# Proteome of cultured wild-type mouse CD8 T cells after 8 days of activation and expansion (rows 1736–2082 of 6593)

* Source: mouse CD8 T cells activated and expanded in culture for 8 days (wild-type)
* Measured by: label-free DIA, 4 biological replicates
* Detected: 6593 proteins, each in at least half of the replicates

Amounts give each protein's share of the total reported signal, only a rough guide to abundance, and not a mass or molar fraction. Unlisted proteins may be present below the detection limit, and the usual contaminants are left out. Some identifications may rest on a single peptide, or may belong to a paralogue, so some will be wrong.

1736. Alpha-actinin-1 (Actn1)	49 ppm
1737. Dedicator of cytokinesis protein 11 (Dock11)	49 ppm
1738. E3 ubiquitin-protein ligase UHRF1 (Uhrf1)	49 ppm
1739. Rho GTPase-activating protein 30 (Arhgap30)	49 ppm
1740. Sorting nexin-1 (Snx1)	49 ppm
1741. Tubulin-specific chaperone D (Tbcd)	49 ppm
1742. Tyrosine-protein phosphatase non-receptor type 18 (Ptpn18)	49 ppm
1743. Nuclear pore complex protein Nup133 (Nup133)	49 ppm
1744. Stromal membrane-associated protein 2 (Smap2)	49 ppm
1745. Lanosterol synthase (Lss)	49 ppm
1746. Stromal cell-derived factor 2-like protein 1 (Sdf2l1)	49 ppm
1747. Craniofacial development protein 1 (Cfdp1)	49 ppm
1748. Glycogenin-1 (Gyg1)	49 ppm
1749. NADH dehydrogenase [ubiquinone] 1 beta subcomplex subunit 9 (Ndufb9)	49 ppm
1750. Cullin-2 (Cul2)	49 ppm
1751. Tubulin-folding cofactor B (Tbcb)	49 ppm
1752. Ras-related GTP-binding protein A (Rraga)	49 ppm
1753. Myosin light chain kinase 2, skeletal/cardiac muscle (Mylk2)	49 ppm, found in 3 of 4
1754. Nuclear cap-binding protein subunit 3 (Ncbp3)	49 ppm
1755. Ras association domain-containing protein 2 (Rassf2)	49 ppm
1756. Cytoplasmic dynein 1 light intermediate chain 2 (Dync1li2)	49 ppm
1757. Xaa-Pro aminopeptidase 1 (Xpnpep1)	49 ppm
1758. Importin-9 (Ipo9)	49 ppm
1759. Ras-related protein Rab-18 (Rab18)	48 ppm
1760. NADH dehydrogenase [ubiquinone] 1 beta subcomplex subunit 5, mitochondrial (Ndufb5)	48 ppm
1761. WD repeat-containing protein 5 (Wdr5)	48 ppm
1762. Nuclear protein localization protein 4 homolog (Nploc4)	48 ppm
1763. Nuclear transcription factor Y subunit gamma (Nfyc)	48 ppm
1764. COMM domain-containing protein 2 (Commd2)	48 ppm
1765. Casein kinase I isoform alpha (Csnk1a1)	48 ppm
1766. COP9 signalosome complex subunit 3 (Cops3)	48 ppm
1767. RNA-binding protein 15 (Rbm15)	48 ppm
1768. Gephyrin (Gphn)	48 ppm
1769. Splicing factor 45 (Rbm17)	48 ppm
1770. Cytochrome b-245 chaperone 1 (Cybc1)	48 ppm
1771. Serine/threonine-protein kinase N1 (Pkn1)	48 ppm
1772. Nucleolar complex protein 2 homolog (Noc2l)	48 ppm
1773. MOB kinase activator 3A (Mob3a/Mob3b)	48 ppm
1774. Sphingosine kinase 2 (Sphk2)	48 ppm
1775. Translation initiation factor eIF2B subunit alpha (Eif2b1)	48 ppm
1776. Phosphoserine phosphatase (Psph)	48 ppm
1777. Sec1 family domain-containing protein 1 (Scfd1)	48 ppm
1778. N-myc-interactor (Nmi)	48 ppm
1779. Anaphase-promoting complex subunit 5 (Anapc5)	48 ppm
1780. Choline transporter-like protein 2 (Slc44a2)	48 ppm
1781. Leucine-rich repeat flightless-interacting protein 1 (Lrrfip1)	47 ppm
1782. Phosphatidylinositol 3,4,5-trisphosphate 3-phosphatase and dual-specificity protein phosphatase PTEN (Pten)	47 ppm
1783. Synaptobrevin homolog YKT6 (Ykt6)	47 ppm
1784. COP9 signalosome complex subunit 2 (Cops2)	47 ppm
1785. [Pyruvate dehydrogenase (acetyl-transferring)] kinase isozyme 3, mitochondrial (Pdk3)	47 ppm
1786. Linker for activation of T-cells family member 1 (Lat)	47 ppm
1787. Parathymosin (Ptms)	47 ppm
1788. Cyclin-dependent kinase 2 (Cdk2)	47 ppm
1789. Nuclear pore complex protein Nup54 (Nup54)	47 ppm
1790. Protein O-GlcNAcase (Oga)	47 ppm
1791. Medium-chain specific acyl-CoA dehydrogenase, mitochondrial (Acadm)	47 ppm
1792. Cold shock domain-containing protein E1 (Csde1)	47 ppm
1793. Nuclear pore glycoprotein p62 (Nup62)	47 ppm
1794. FERM domain-containing protein 8 (Frmd8)	47 ppm
1795. CD2 antigen cytoplasmic tail-binding protein 2 (Cd2bp2)	47 ppm
1796. WASH complex subunit 5 (Washc5)	47 ppm
1797. Acireductone dioxygenase (Adi1)	47 ppm
1798. X-ray repair cross-complementing protein 6 (Xrcc6)	47 ppm
1799. Interferon-activable protein 203 (Ifi203)	47 ppm
1800. NADH-ubiquinone oxidoreductase chain 4 (Mtnd4)	47 ppm
1801. V-type proton ATPase subunit E 1 (Atp6v1e1)	47 ppm
1802. MOB kinase activator 1B (Mob1b/Mob1a)	47 ppm
1803. Ubiquilin-1 (Ubqln1/Ubqln4/Ubqln2)	47 ppm
1804. Ribonuclease H2 subunit B (Rnaseh2b)	47 ppm
1805. Zinc finger CCCH domain-containing protein 15 (Zc3h15)	47 ppm
1806. Small ribosomal subunit protein mS22 (Mrps22)	47 ppm
1807. Lysosomal acid glucosylceramidase (Gba1)	47 ppm
1808. 3-ketoacyl-CoA thiolase A, peroxisomal (Acaa1a)	47 ppm
1809. DNA polymerase delta catalytic subunit (Pold1)	46 ppm
1810. Lysine-specific demethylase 3B (Kdm3b)	46 ppm
1811. NEDD8 ultimate buster 1 (Nub1)	46 ppm
1812. Translation initiation factor eIF2B subunit epsilon (Eif2b5)	46 ppm
1813. RNA helicase aquarius (Aqr)	46 ppm
1814. Microtubule-associated protein 1 light chain 3 beta (Map1lc3b)	46 ppm
1815. Serine/threonine-protein phosphatase 5 (Ppp5c)	46 ppm
1816. Regulation of nuclear pre-mRNA domain-containing protein 1B (Rprd1b)	46 ppm
1817. 2'-5'-oligoadenylate synthase 3 (Oas3)	46 ppm
1818. E3 SUMO-protein ligase RanBP2 (Ranbp2)	46 ppm
1819. Carnosine N-methyltransferase (Carnmt1)	46 ppm
1820. Cleavage stimulation factor subunit 3 (Cstf3)	46 ppm
1821. G protein-coupled receptor kinase 3 (Grk3/Grk2)	46 ppm
1822. Glutaryl-CoA dehydrogenase, mitochondrial (Gcdh)	46 ppm
1823. NADH dehydrogenase [ubiquinone] 1 beta subcomplex subunit 6 (Ndufb6)	46 ppm
1824. NADH dehydrogenase [ubiquinone] 1 beta subcomplex subunit 3 (Ndufb3)	45 ppm
1825. RNA-binding protein 7 (Rbm7)	45 ppm
1826. Protein S100-A10 (S100a10)	45 ppm
1827. Lysosome membrane protein 2 (Scarb2)	45 ppm
1828. Cleavage and polyadenylation specificity factor subunit 1 (Cpsf1)	45 ppm
1829. ATP-dependent Clp protease proteolytic subunit, mitochondrial (Clpp)	45 ppm
1830. Large ribosomal subunit protein uL23m (Mrpl23)	45 ppm
1831. Periodic tryptophan protein 2 homolog (Pwp2)	45 ppm
1832. Tumor protein D54 (Tpd52l2)	45 ppm
1833. Ras GTPase-activating protein 3 (Rasa3)	45 ppm
1834. YTH domain-containing family protein 2 (Ythdf2)	45 ppm
1835. DNA polymerase delta subunit 2 (Pold2)	45 ppm
1836. Oxygen-dependent coproporphyrinogen-III oxidase, mitochondrial (Cpox)	45 ppm
1837. Ribose-5-phosphate isomerase (Rpia)	45 ppm
1838. ARF GTPase-activating protein GIT2 (Git2)	45 ppm
1839. Putative adenosylhomocysteinase 3 (Ahcyl2/Ahcyl1)	45 ppm
1840. RNA 3'-terminal phosphate cyclase-like protein (Rcl1)	45 ppm
1841. mRNA export factor (Rae1)	45 ppm
1842. Thioredoxin-related transmembrane protein 2 (Tmx2)	45 ppm
1843. Platelet-activating factor acetylhydrolase IB subunit alpha1 (Pafah1b3)	44 ppm
1844. Ribosome biogenesis protein SLX9 homolog (Slx9)	44 ppm
1845. DDB1- and CUL4-associated factor 13 (Dcaf13)	44 ppm
1846. ATP synthase F(0) complex subunit k, mitochondrial (Atp5mk)	44 ppm
1847. Cation-independent mannose-6-phosphate receptor (Igf2r)	44 ppm
1848. UTP--glucose-1-phosphate uridylyltransferase (Ugp2)	44 ppm
1849. MICOS complex subunit Mic27 (Apool)	44 ppm
1850. Translation initiation factor eIF2B subunit delta (Eif2b4)	44 ppm
1851. Coatomer subunit epsilon (Cope)	44 ppm
1852. Cytochrome c oxidase assembly factor 3 homolog, mitochondrial (Coa3)	44 ppm
1853. 1-acyl-sn-glycerol-3-phosphate acyltransferase gamma (Agpat3)	44 ppm
1854. AP-1 complex subunit gamma-like 2 (Ap1g2)	44 ppm
1855. Exosome complex component CSL4 (Exosc1)	44 ppm
1856. Ubiquitin-associated and SH3 domain-containing protein A (Ubash3a)	44 ppm
1857. Cytochrome b-c1 complex subunit 6, mitochondrial (Uqcrh)	44 ppm
1858. Protein FRG1 (Frg1)	44 ppm
1859. E3 ubiquitin-protein ligase CBL (Cbl)	44 ppm
1860. NADH dehydrogenase [ubiquinone] iron-sulfur protein 2, mitochondrial (Ndufs2)	44 ppm
1861. Translocator protein (Tspo)	44 ppm
1862. Proteasome inhibitor PI31 subunit (Psmf1)	44 ppm
1863. GPI-anchor transamidase component PIGS (Pigs)	44 ppm
1864. U8 snoRNA-decapping enzyme (Nudt16)	44 ppm
1865. Mitochondrial carnitine/acylcarnitine carrier protein (Slc25a20)	44 ppm
1866. Signal peptidase complex catalytic subunit SEC11C (Sec11c)	44 ppm
1867. Large ribosomal subunit protein bL9m (Mrpl9)	44 ppm
1868. 5'-nucleotidase domain-containing protein 1 (Nt5dc1)	44 ppm
1869. F-box-like/WD repeat-containing protein TBL1XR1 (Tbl1xr1/Tbl1x)	44 ppm
1870. Dual specificity mitogen-activated protein kinase kinase 3 (Map2k3/Map2k6)	44 ppm
1871. Succinate dehydrogenase cytochrome b560 subunit, mitochondrial (Sdhc)	44 ppm
1872. Bromodomain-containing protein 2 (Brd2/Brd4)	44 ppm
1873. Cysteine--tRNA ligase, cytoplasmic (Cars1)	44 ppm
1874. Cohesin subunit SA-1 (Stag1)	43 ppm
1875. Eukaryotic translation elongation factor 1 epsilon-1 (Eef1e1)	43 ppm
1876. Thymidylate kinase (Dtymk)	43 ppm
1877. Coiled-coil domain-containing protein 124 (Ccdc124)	43 ppm
1878. Polymerase delta-interacting protein 3 (Poldip3)	43 ppm
1879. Microtubule-actin cross-linking factor 1, isoforms 1/2/3/4 (Macf1)	43 ppm
1880. U3 small nucleolar RNA-associated protein 14 homolog A (Utp14a)	43 ppm
1881. Cullin-3 (Cul3)	43 ppm
1882. CDGSH iron-sulfur domain-containing protein 1 (Cisd1)	43 ppm
1883. Translocation protein SEC62 (Sec62)	43 ppm
1884. Dehydrogenase/reductase SDR family member 1 (Dhrs1)	43 ppm
1885. Filamin-B (Flnb)	43 ppm
1886. Large ribosomal subunit protein mL50 (Mrpl50)	43 ppm
1887. Kinesin-like protein KIFC1 (Kifc1)	43 ppm
1888. Pre-mRNA-splicing factor SPF27 (Bcas2)	43 ppm
1889. Nucleobindin-1 (Nucb1)	43 ppm
1890. Transcription factor p65 (Rela)	43 ppm
1891. PDZ and LIM domain protein 2 (Pdlim2)	43 ppm
1892. Ubiquitin thioesterase otulin (Otulin)	43 ppm
1893. Leucine-rich repeat-containing protein 40 (Lrrc40)	43 ppm
1894. General transcription factor IIF subunit 2 (Gtf2f2)	43 ppm
1895. Tyrosine-protein phosphatase non-receptor type 2 (Ptpn2)	43 ppm
1896. NADH dehydrogenase [ubiquinone] 1 alpha subcomplex subunit 7 (Ndufa7)	43 ppm
1897. CDGSH iron-sulfur domain-containing protein 2 (Cisd2)	43 ppm
1898. Protein Dr1 (Dr1)	43 ppm
1899. 7-dehydrocholesterol reductase (Dhcr7)	43 ppm
1900. Ubiquitin-like modifier-activating enzyme 6 (Uba6)	43 ppm
1901. A-kinase anchor protein 8 (Akap8)	43 ppm
1902. Histone-lysine N-methyltransferase EZH2 (Ezh2)	43 ppm
1903. Alpha-2-macroglobulin receptor-associated protein (Lrpap1)	43 ppm
1904. Nuclear pore complex protein Nup98-Nup96 (Nup98)	43 ppm
1905. Transcription factor BTF3 homolog 4 (Btf3l4)	43 ppm
1906. Epidermal growth factor receptor substrate 15-like 1 (Eps15l1)	42 ppm
1907. Protein phosphatase 1 regulatory subunit 12A (Ppp1r12a)	42 ppm
1908. Serine/threonine-protein kinase A-Raf (Araf/Raf1)	42 ppm
1909. Transmembrane 9 superfamily member 4 (Tm9sf4)	42 ppm
1910. Ubiquitin-conjugating enzyme E2 D2 (Ube2d2)	42 ppm
1911. BPTF-associated chromatin complex component 1 (Bacc1)	42 ppm
1912. Extended synaptotagmin-2 (Esyt2)	42 ppm
1913. ATP-dependent zinc metalloprotease YME1L1 (Yme1l1)	42 ppm
1914. Gasdermin-D (Gsdmd)	42 ppm
1915. Recombining binding protein suppressor of hairless (Rbpj)	42 ppm
1916. Pyruvate carboxylase, mitochondrial (Pc)	42 ppm
1917. Jupiter microtubule associated homolog 2 (Jpt2)	42 ppm
1918. Cytochrome c oxidase subunit 1 (Mtco1)	42 ppm
1919. Nucleolar MIF4G domain-containing protein 1 (Nom1)	42 ppm
1920. ADP-ribosylation factor-like protein 6-interacting protein 4 (Arl6ip4)	42 ppm
1921. U3 small nucleolar RNA-associated protein 15 homolog (Utp15)	42 ppm
1922. Mitochondrial inner membrane m-AAA protease component AFG3L2 (Afg3l2)	42 ppm
1923. Sorting nexin-27 (Snx27/Cytip)	42 ppm
1924. RNA 3'-terminal phosphate cyclase (RtcA)	42 ppm
1925. Band 4.1-like protein 2 (Epb41l2)	42 ppm
1926. Dehydrogenase/reductase SDR family member 7 (Dhrs7)	42 ppm
1927. Antiviral innate immune response receptor RIG-I (Rigi)	42 ppm
1928. Methionine aminopeptidase 1 (Metap1)	42 ppm
1929. SAFB-like transcription modulator (Sltm)	42 ppm
1930. Myelin expression factor 2 (Myef2)	42 ppm
1931. Mitochondrial import inner membrane translocase subunit Tim17-B (Timm17b)	42 ppm
1932. Phosphofurin acidic cluster sorting protein 1 (Pacs1)	42 ppm
1933. Rho-related GTP-binding protein RhoF (Rhof)	42 ppm
1934. Protein phosphatase 1 regulatory subunit 14B (Ppp1r14b)	41 ppm
1935. Fatty acyl-CoA reductase 1 (Far1)	41 ppm
1936. NFU1 iron-sulfur cluster scaffold homolog, mitochondrial (Nfu1)	41 ppm
1937. Nuclear valosin-containing protein-like (Nvl)	41 ppm
1938. NmrA-like family domain-containing protein 1 (Nmral1)	41 ppm
1939. Corrinoid adenosyltransferase MMAB (Mmab)	41 ppm
1940. Dihydropyrimidinase-related protein 1 (Crmp1)	41 ppm
1941. Interferon-induced transmembrane protein 1 (Ifitm1)	41 ppm
1942. Cytochrome b-c1 complex subunit 9 (Uqcr10)	41 ppm
1943. Histone chaperone ASF1B (Asf1b)	41 ppm
1944. Bifunctional coenzyme A synthase (Coasy)	41 ppm
1945. MOB kinase activator 2 (Mob2)	41 ppm
1946. Isoleucine--tRNA ligase, mitochondrial (Iars2)	41 ppm
1947. Phosphatidylinositol 3-kinase catalytic subunit type 3 (Pik3c3)	41 ppm
1948. Condensin-2 complex subunit D3 (Ncapd3)	41 ppm
1949. Small ribosomal subunit protein uS14m (Mrps14)	41 ppm
1950. Dynein light chain roadblock-type 1 (Dynlrb1)	41 ppm
1951. Mitogen-activated protein kinase 3 (Mapk3)	41 ppm
1952. Ras-related protein Rab-4B (Rab4b)	41 ppm
1953. MHC class II regulatory factor RFX1 (Rfx1)	41 ppm
1954. NEDD8-activating enzyme E1 regulatory subunit (Nae1)	41 ppm
1955. GrpE protein homolog 1, mitochondrial (Grpel1)	41 ppm
1956. Iron-sulfur clusters transporter ABCB7, mitochondrial (Abcb7)	41 ppm
1957. Porphobilinogen deaminase (Hmbs)	41 ppm
1958. EH domain-containing protein 4 (Ehd4)	41 ppm
1959. Forkhead box protein K1 (Foxk1)	41 ppm
1960. Serine/threonine-protein kinase TAO3 (Taok3)	41 ppm
1961. Large ribosomal subunit protein bL28m (Mrpl28)	41 ppm
1962. Translocon-associated protein subunit gamma (Ssr3)	41 ppm
1963. OCIA domain-containing protein 1 (Ociad1)	41 ppm
1964. Asparagine synthetase [glutamine-hydrolyzing] (Asns)	41 ppm
1965. Histone chaperone ASF1A (Asf1a/Asf1b)	41 ppm
1966. Nuclear pore complex protein Nup214 (Nup214)	40 ppm
1967. tRNA N6-adenosine threonylcarbamoyltransferase (Osgep)	40 ppm
1968. Disks large homolog 1 (Dlg1)	40 ppm
1969. dCTP pyrophosphatase 1 (Dctpp1)	40 ppm
1970. Hydroxymethylglutaryl-CoA synthase, cytoplasmic (Hmgcs1)	40 ppm
1971. ER membrane protein complex subunit 2 (Emc2)	40 ppm
1972. ETS-related transcription factor Elf-1 (Elf1)	40 ppm
1973. Thioredoxin-related transmembrane protein 1 (Tmx1)	40 ppm
1974. Dynein axonemal assembly factor 10 (Dnaaf10)	40 ppm
1975. U4/U6.U5 tri-snRNP-associated protein 1 (Sart1)	40 ppm
1976. Protein unc-13 homolog D (Unc13d)	40 ppm
1977. Pleckstrin homology domain-containing family O member 2 (Plekho2)	40 ppm
1978. Ubiquitin-conjugating enzyme E2 H (Ube2h)	40 ppm
1979. Trafficking protein particle complex subunit 5 (Trappc5)	40 ppm
1980. 3'(2'),5'-bisphosphate nucleotidase 1 (Bpnt1)	40 ppm
1981. Dynactin subunit 3 (Dctn3)	40 ppm
1982. Cytokine receptor common subunit gamma (Il2rg)	40 ppm
1983. Histone H3-like centromeric protein A (Cenpa)	40 ppm
1984. Long-chain-fatty-acid--CoA ligase 4 (Acsl4)	40 ppm
1985. Nicastrin (Ncstn)	40 ppm
1986. Multiple C2 and transmembrane domain-containing protein 2 (Mctp2)	40 ppm
1987. DIS3-like exonuclease 2 (Dis3l2)	40 ppm
1988. GTPase IMAP family member 5 (Gimap5/Gimap3)	40 ppm
1989. Serine/threonine-protein phosphatase 2A 56 kDa regulatory subunit gamma isoform (Ppp2r5c)	40 ppm
1990. Major vault protein (Mvp)	40 ppm
1991. MAP7 domain-containing protein 1 (Map7d1)	40 ppm
1992. Exosome complex component RRP41 (Exosc4)	40 ppm
1993. Ubiquitin-like protein ATG12 (Atg12)	40 ppm
1994. EH domain-containing protein 1 (Ehd1)	40 ppm
1995. Metastasis-associated protein MTA3 (Mta3/Mta2)	40 ppm
1996. COP9 signalosome complex subunit 8 (Cops8)	39 ppm
1997. Survival of motor neuron-related-splicing factor 30 (Smndc1)	39 ppm
1998. Phospholipid hydroperoxide glutathione peroxidase GPX4 (Gpx4)	39 ppm
1999. Enoyl-CoA hydratase, mitochondrial (Echs1)	39 ppm
2000. Non-structural maintenance of chromosomes element 3 homolog (Nsmce3)	39 ppm
2001. BOS complex subunit NOMO1 (Nomo1)	39 ppm
2002. c-Myc-binding protein (Mycbp)	39 ppm
2003. Scaffold attachment factor B2 (Safb2)	39 ppm
2004. Heterogeneous nuclear ribonucleoprotein H2 (Hnrnph2)	39 ppm
2005. Glycerol-3-phosphate phosphatase (Pgp)	39 ppm
2006. DNA-directed RNA polymerase II subunit RPB3 (Polr2c)	39 ppm
2007. Ergosterol biosynthetic protein 28 homolog (Erg28)	39 ppm
2008. Neurobeachin-like protein 2 (Nbeal2)	39 ppm
2009. Forkhead box protein K2 (Foxk2)	39 ppm
2010. Large ribosomal subunit protein mL43 (Mrpl43)	39 ppm
2011. Ribosome-binding protein 1 (Rrbp1)	39 ppm
2012. Solute carrier family 2, facilitated glucose transporter member 1 (Slc2a1)	39 ppm
2013. Golgi apparatus protein 1 (Glg1)	39 ppm
2014. UDP-N-acetylhexosamine pyrophosphorylase-like protein 1 (Uap1l1)	39 ppm
2015. Large ribosomal subunit protein uL4m (Mrpl4)	39 ppm
2016. Phosphatidylinositol-3,5-bisphosphate 3-phosphatase MTMR6 (Mtmr6)	39 ppm
2017. Non-histone chromosomal protein HMG-14 (Hmgn1)	39 ppm
2018. Serine palmitoyltransferase 1 (Sptlc1)	39 ppm
2019. Endoribonuclease LACTB2 (Lactb2)	39 ppm
2020. Serine/threonine-protein phosphatase 2A 56 kDa regulatory subunit alpha isoform (Ppp2r5a)	39 ppm
2021. Dynactin subunit 1 (Dctn1)	39 ppm
2022. RAC-alpha serine/threonine-protein kinase (Akt1/Akt2)	39 ppm
2023. Alpha-mannosidase 2 (Man2a1)	39 ppm
2024. Sequestosome-1 (Sqstm1)	39 ppm
2025. RNA-binding protein FXR1 (Fxr1)	39 ppm
2026. Stromal interaction molecule 1 (Stim1)	39 ppm
2027. E3 ubiquitin-protein ligase HECTD1 (Hectd1)	39 ppm
2028. ADP-ribosylation factor-like protein 1 (Arl1)	39 ppm
2029. Mini-chromosome maintenance complex-binding protein (Mcmbp)	38 ppm
2030. Protein LZIC (Lzic)	38 ppm
2031. Negative elongation factor A (Nelfa)	38 ppm
2032. Mitochondrial import receptor subunit TOM70 (Tomm70)	38 ppm
2033. Coiled-coil domain-containing protein 22 (Ccdc22)	38 ppm
2034. E3 ubiquitin-protein ligase UBR4 (Ubr4)	38 ppm
2035. Pre-rRNA-processing protein TSR1 homolog (Tsr1)	38 ppm
2036. Zinc finger CCCH domain-containing protein 11A (Zc3h11a)	38 ppm
2037. Peptidyl-tRNA hydrolase 2, mitochondrial (Ptrh2)	38 ppm
2038. Pyridoxal phosphate homeostasis protein (Plpbp)	38 ppm
2039. Mannose-1-phosphate guanylyltransferase catalytic subunit beta (Gmppb)	38 ppm
2040. Coronin-2A (Coro2a)	38 ppm
2041. FYVE, RhoGEF and PH domain-containing protein 3 (Fgd3)	38 ppm
2042. Large ribosomal subunit protein uL29m (Mrpl47)	38 ppm
2043. Uncharacterized protein C11orf98 homolog (Q9D937)	38 ppm
2044. Ribosomal RNA small subunit methyltransferase NEP1 (Emg1)	38 ppm
2045. Cytoplasmic dynein 1 intermediate chain 2 (Dync1i2)	38 ppm
2046. SAP30-binding protein (Sap30bp)	38 ppm
2047. Alanyl-tRNA editing protein Aarsd1 (Aarsd1)	38 ppm
2048. Replication protein A 14 kDa subunit (Rpa3)	38 ppm
2049. E3 ubiquitin-protein ligase RNF213 (Rnf213)	38 ppm
2050. IST1 homolog (Ist1)	38 ppm
2051. Ubiquitin carboxyl-terminal hydrolase 48 (Usp48)	38 ppm
2052. WD repeat-containing protein 76 (Wdr76)	38 ppm
2053. Transmembrane protein 254 (Tmem254)	38 ppm
2054. Adaptin ear-binding coat-associated protein 2 (Necap2)	38 ppm
2055. Guanine nucleotide-binding protein-like 3 (Gnl3)	38 ppm
2056. Cystatin-B (Cstb)	38 ppm
2057. Zinc finger Ran-binding domain-containing protein 2 (Zranb2)	38 ppm
2058. Deoxycytidine kinase (Dck)	38 ppm
2059. Y+L amino acid transporter 2 (Slc7a6/Slc7a5)	38 ppm
2060. Lariat debranching enzyme (Dbr1)	38 ppm
2061. Protein arginine N-methyltransferase 7 (Prmt7)	38 ppm
2062. Deoxyhypusine hydroxylase (Dohh)	38 ppm
2063. AP-1 complex subunit gamma-1 (Ap1g1)	38 ppm
2064. Receptor-interacting serine/threonine-protein kinase 1 (Ripk1)	38 ppm
2065. Alpha-soluble NSF attachment protein (Napa)	38 ppm
2066. DNA polymerase delta subunit 3 (Pold3)	37 ppm
2067. Ubiquitin-associated domain-containing protein 2 (Ubac2)	37 ppm
2068. Large ribosomal subunit protein mL53 (Mrpl53)	37 ppm
2069. Neutral amino acid transporter B(0) (Slc1a5)	37 ppm
2070. Importin subunit alpha-3 (Kpna4/Kpna3)	37 ppm
2071. Nucleolar and spindle-associated protein 1 (Nusap1)	37 ppm
2072. C-C chemokine receptor type 7 (Ccr7)	37 ppm
2073. Nipped-B-like protein (Nipbl)	37 ppm
2074. Serine/threonine-protein phosphatase PGAM5, mitochondrial (Pgam5)	37 ppm
2075. Ubiquitin carboxyl-terminal hydrolase 24 (Usp24)	37 ppm
2076. Transformer-2 protein homolog alpha (Tra2a)	37 ppm
2077. Aldehyde dehydrogenase family 16 member A1 (Aldh16a1)	37 ppm
2078. YTH domain-containing family protein 1 (Ythdf1/Ythdf3/Ythdf2)	37 ppm
2079. H-2 class I histocompatibility antigen, D-37 alpha chain (H2-T23)	37 ppm
2080. Mannose-1-phosphate guanylyltransferase regulatory subunit alpha (Gmppa)	37 ppm
2081. DNA-directed RNA polymerase I subunit RPA12 (Polr1h)	37 ppm
2082. Nucleolar complex protein 4 homolog (Noc4l)	37 ppm